# Homo sapiens ZC4H2 (Zinc finger C4H2 domain-containing protein)

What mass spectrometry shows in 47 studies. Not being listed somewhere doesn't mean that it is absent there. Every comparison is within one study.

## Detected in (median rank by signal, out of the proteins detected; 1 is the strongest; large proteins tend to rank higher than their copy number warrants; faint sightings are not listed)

  mobilized peripheral blood CD34+ cells; rank 3700 of 8300 (1 study)
  iPSC-derived neuronal cells; rank 3900 of 7600 (1 study)
  iPSC-derived neural cells; rank 4100 of 8300 (1 study)
  SEM cells; rank 4100 of 8100 (1 study)
  HEK293 Flp-In cells; rank 4200 of 8400 (1 study)
  HAP1 cells; rank 4100 of 7400 (4 studies, 3200 to 6300)
  leukemic stem/progenitor cells; rank 4200 of 7800 (1 study)
  medulloblastoma; rank 4200 of 7200 (1 study)
  Jurkat cells; rank 3900 of 6200 (1 study)
  induced pluripotent stem cells; rank 4600 of 7800 (7 studies, 2200 to 5000)
  U937 cells; rank 4400 of 7300 (1 study)
  HEK293T cells; rank 4300 of 6500 (2 studies, 3500 to 5000)
  D283 Med cells; rank 5300 of 9600 (1 study)
  embryoid bodies; rank 4700 of 7200 (1 study)
  TEX cells; rank 4600 of 6800 (1 study)
  cancer cell lines; rank 4800 of 7300 (1 study)
  iPSC-derived cardiomyocytes; rank 5300 of 8600 (2 studies, 3500 to 7100)
  KBM-7 cells; rank 5000 of 7500 (1 study)
  iPSC-derived dopaminergic neurons; rank 5600 of 8800 (1 study)
  induced neurons; rank 5300 of 7600 (1 study)
  embryonic stem cells; rank 5800 of 9300 (2 studies, 5200 to 6500)
  KCNR cells; rank 5700 of 8700 (1 study)
  Mast97 cells; rank 5800 of 8700 (1 study)
  Flp-In T-REx 293 cells; rank 5700 of 8300 (1 study)
  MAST109 cells; rank 6000 of 8700 (1 study)
  SH-SY5Y cells; rank 6400 of 9400 (1 study)
  SK-MEL-28 cells; rank 7200 of 11000 (1 study)

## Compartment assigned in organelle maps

  nucleus; HEK293 cells

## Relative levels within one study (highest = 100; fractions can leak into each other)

  HCC1187 cells 100, BT-549 cells 56, HCC1569 cells 35, HCC1937 cells 18, down to SK-BR-3 cells 10
  BT-549 cells 100, HCC2157 cells 77, HCC1599 cells 70, MDA-MB-231 cells 52, down to MDA-MB-468 cells 33
  embryonic stem cells 100, embryoid bodies 35, foreskin fibroblasts 25
  ALL-PO cells 100, Kasumi-10 cells 94, SEM cells 84, KOPN-8 cells 76, down to TANOUE cells 19
  fractions of neural stem cells: nucleus 100, whole 57, cytosol 45

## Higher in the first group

  FACS-sorted erythroid cells from in vitro differentiation of human CD34+ hematopoietic stem and progenitor cells | orthochromatic stage vs polychromatophilic stage | 1.7x (n=4)
  human HEK293T cells | MG132 vs DMSO in complete medium | 1.5x (n=4)
  human induced pluripotent stem cells 201B7 vs human dermal fibroblasts HDF1388 in culture | iPSC 201B7 vs parental dermal fibroblasts | quantified only in iPSC (n=3)

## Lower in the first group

  embryoid bodies differentiated from human hi12 iPSCs vs human hi12 induced pluripotent stem cells | embryoid bodies vs iPSCs | 1.6x (n=3)
  embryoid bodies differentiated from human H9 embryonic stem cells vs human H9 embryonic stem cells | embryoid body differentiation vs undifferentiated stem cells | 1.7x (n=3)
  embryoid bodies differentiated from human HS980 embryonic stem cells vs human HS980 embryonic stem cells | embryoid body differentiation vs undifferentiated stem cells | 2.9x (n=3)
  human HCT116 cells with auxin-inducible degron-tagged UPF1 | auxin-induced UPF1 depletion (24 h) vs DMSO | 1.7x (n=4)
  human iPSC-derived cells carrying doxycycline-inducible NGN2, cultured feeder-free | day 14 of neuronal induction vs undifferentiated iPSCs | 1.6x (n=3)
  human iPSC-derived cardiomyocytes | day 60 vs day 5 of maturation, cTnC D65A mutant | 5x (n=3)
  human induced pluripotent stem cells differentiated into keratinocytes in culture | day 17 of differentiation vs day 0 | 5.9x (n=5)
  human KOLF2.1J iPSCs differentiated into neurons in culture | day 3 of neuronal differentiation vs undifferentiated iPSCs | 1.5x (n=5)
  human KOLF2.1J iPSCs differentiated into neurons in culture | day 7 of neuronal differentiation vs undifferentiated iPSCs | 3.1x (n=5)
  human KOLF2.1J iPSCs differentiated into neurons in culture | day 10 of neuronal differentiation vs undifferentiated iPSCs | 4.1x (n=5)
  human KOLF2.1J iPSCs differentiated into neurons in culture | day 14 of neuronal differentiation vs undifferentiated iPSCs | 6.4x (n=5); this study has 2 more such comparisons
  human iPSC-derived (KOLF2.1J) neurons differentiated for 21 days | HSV-1 (MOI 1, 5 days) vs mock infection | 1.7x (n=3)
  human Ff-I01 iPSCs differentiated into hepatocyte-like cells in 2D culture | day 4 of differentiation vs day 0 iPSCs | 1.6x (n=2)
  human Ff-I01 iPSCs differentiated into hepatocyte-like cells in 2D culture | day 7 of differentiation vs day 0 iPSCs | 1.7x (n=3)
  human Ff-I01 iPSCs differentiated into hepatocyte-like cells in 2D culture | day 9 of differentiation vs day 0 iPSCs | 2.4x (n=3)
  human Ff-I01 iPSCs differentiated into hepatocyte-like cells in 2D culture | day 11 of differentiation vs day 0 iPSCs | 3.3x (n=3); this study has 3 more such comparisons
  human SH-SY5Y neuroblastoma cells | differentiation for 10 days vs undifferentiated, wild type | 1.6x (n=3)
  human SU-DHL-6 diffuse large B cell lymphoma cells | DOT1L inhibitor plus EZH2 inhibitor vs DMSO | 2.1x (n=4)
  human naive pluripotent stem cells differentiated in 2D culture toward trophectoderm | 2% DMSO vs N2B27 medium without DMSO | 1.5x
  human U937 promonocytic cells | DON vs untreated | 1.6x (n=3)
  human U937 promonocytic cells | DON plus prostratin vs untreated | 1.9x (n=3)

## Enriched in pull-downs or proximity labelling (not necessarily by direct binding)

  Strep-Tactin XT pull-downs from human HEK293T cell lysate | E6AP-Ub conjugate pull-down vs empty beads | quantified only in E6AP-Ub bait (n=3)

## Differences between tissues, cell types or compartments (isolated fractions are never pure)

  Homo sapiens | foreskin fibroblasts vs HS980 embryonic stem cells | 4x lower (n=3)
  Homo sapiens | HT-29 cells vs iPSCs | 6.5x lower (n=3)
  Homo sapiens | hiPS cells vs HEK293 cells, both carrying inducible KRAB-dCas9 | 3.8x higher (n=3)
  human neural stem cells | nucleus vs whole cell input | 1.7x higher (n=4)
  human neural stem cells | nucleus vs cytosol | 2.2x higher (n=4)
  Homo sapiens | RKO cells vs iPSCs | 2.2x lower (n=3)